# Sus scrofa LIM domain containing preferred translocation partner in lipoma (LPP)

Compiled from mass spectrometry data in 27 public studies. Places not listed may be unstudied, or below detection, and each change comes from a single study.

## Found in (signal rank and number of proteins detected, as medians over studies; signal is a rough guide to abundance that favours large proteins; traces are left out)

* artery  no. 100 of 2100 (1 study)
* lung lower lobe  no. 140 of 3200 (1 study)
* lung upper lobe  no. 160 of 2900 (1 study)
* lung  no. 230 of 4200 (2 studies, 140 to 310)
* lung  no. 280 of 4600 (1 study)
* heart left ventricle  no. 370 of 2400 (2 studies, 310 to 430)
* anterior pituitary cells  no. 800 of 6400 (1 study)
* endometrium  no. 900 of 5100 (1 study)
* airway leukocytes  no. 670 of 2400 (1 study)
* pancreas  no. 1100 of 6500 (2 studies)
* sperm  no. 590 of 1700 (1 study)
* heart  no. 720 of 2400 (1 study)
* sperm  no. 730 of 1800 (1 study)
* kidney  no. 1000 of 3300 (1 study)
* liver  no. 1100 of 3700 (2 studies, 1100 to 1200)
* heart  no. 710 of 1400 (1 study)
* breast  no. 900 of 2200 (1 study)
* longissimus dorsi muscle  no. 1400 of 5100 (1 study)
* duodenum  no. 1200 of 3500 (1 study)
* proximal colon  no. 1200 of 3500 (1 study)
* pancreatic ductal organoids  no. 1900 of 8300 (1 study)
* glomerulus  no. 900 of 1400 (1 study)
* small intestine submucosa  no. 900 of 1300 (1 study)
* skeletal muscle  no. 1700 of 3000 (1 study)
* granulosa cells  no. 2000 of 3100 (1 study)
* pituitary gland  no. 3700 of 6400 (1 study)

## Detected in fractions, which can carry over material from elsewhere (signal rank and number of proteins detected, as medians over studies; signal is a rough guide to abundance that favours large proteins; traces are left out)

* artery, decellularized extracellular matrix  no. 91 of 2400 (1 study)
* small intestine, decellularized extracellular matrix  no. 74 of 730 (1 study)
* stomach, decellularized extracellular matrix  no. 86 of 310 (1 study)
* stomach, extracellular matrix  no. 130 of 560 (1 study)

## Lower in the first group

* longissimus dorsi muscle of large-body Lijiang pigs | 6 months vs 0 months old, large-body Lijiang pigs | 1.7-fold (n=3)
* longissimus dorsi muscle of small-body Lijiang pigs | 6 months vs 0 months old, small-body Lijiang pigs | 1.9-fold (n=3)
* lung biopsies of anaesthetised Yorkshire pigs | endpoint after lavage and harmful ventilation vs before injury | 3.8-fold (n=2)